== LIL3.2 – Light-harvesting complex-like protein 3 isotype 2, chloroplastic, Arabidopsis thaliana [Q6NKS4] ==

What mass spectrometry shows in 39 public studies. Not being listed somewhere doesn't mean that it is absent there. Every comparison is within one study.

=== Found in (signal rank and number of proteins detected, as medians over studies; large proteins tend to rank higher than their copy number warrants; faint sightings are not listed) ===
* shoot | no. 940 of 4100 (4 studies, 710 to 1700)
* whole plant | no. 1100 of 4600 (5 studies, 510 to 2900)
* seedling | no. 1100 of 3800 (11 studies, middle half 960 to 1400)
* leaf | no. 990 of 2600 (11 studies, middle half 780 to 1500)
* rosette | no. 1800 of 4600 (2 studies, 970 to 2600)

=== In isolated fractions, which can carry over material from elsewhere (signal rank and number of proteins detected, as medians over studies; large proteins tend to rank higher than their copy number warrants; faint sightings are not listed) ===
* chloroplasts | no. 190 of 3700 (1 study)
* leaf, thylakoid BN-PAGE band 1 | no. 74 of 460 (1 study)
* leaf, thylakoid BN-PAGE band 2 | no. 74 of 440 (1 study)
* shoot, thylakoids | no. 270 of 2600 (1 study)
* leaf, chloroplasts | no. 230 of 1400 (1 study)
* leaf, thylakoid membranes | no. 340 of 1500 (2 studies, 260 to 420)

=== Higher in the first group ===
* 72 h white light vs 0 h (etiolated) — whole seedlings of Arabidopsis thaliana Col-0 grown 3 days in the dark — 1.9× (n=3)
* 96 h white light vs 0 h (etiolated) — whole seedlings of Arabidopsis thaliana Col-0 grown 3 days in the dark — 1.8× (n=3)
* light-grown vs dark-grown — Arabidopsis thaliana cell suspension cultures — quantified only in light (n=4)

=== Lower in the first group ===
* iron deficiency vs control — rosette leaves of hydroponically grown Arabidopsis thaliana Col-0 plants — 1.7× (n=4)
* simultaneous copper and iron deficiency vs control — rosette leaves of hydroponically grown Arabidopsis thaliana Col-0 plants — 1.7× (n=4)
* hypk-1 mutant vs wild type — leaves of Arabidopsis thaliana plants — 2× (n=3)
* hypk-3 mutant vs wild type — leaves of Arabidopsis thaliana plants — 2.2× (n=3)
* 150 mM NaCl for 2 days vs untreated, in Col-0 — seedlings of Arabidopsis thaliana Col-0 — 1.8× (n=3)
* snap33-1 mutant vs wild type — 12-day-old Arabidopsis thaliana seedlings — 1.5× (n=3)
* lincomycin vs untreated, in Col-0 — 6-day-old Arabidopsis thaliana Col-0 seedlings — 16× (n=3)
* lincomycin vs untreated, in gun1-102 mutant — 6-day-old Arabidopsis thaliana gun1-102 mutant seedlings — 7.1× (n=3)
* var1-1 mutant vs wild type, under cold stress at 12 °C — whole Arabidopsis thaliana plants — 6.6× (n=3)
* carbon starvation vs control with carbon — Arabidopsis thaliana Col-0 plants — 1.7× (n=4)
* nitrogen starvation vs control with nitrogen, in atg5 knockout — Arabidopsis thaliana plants — 4.1× (n=4)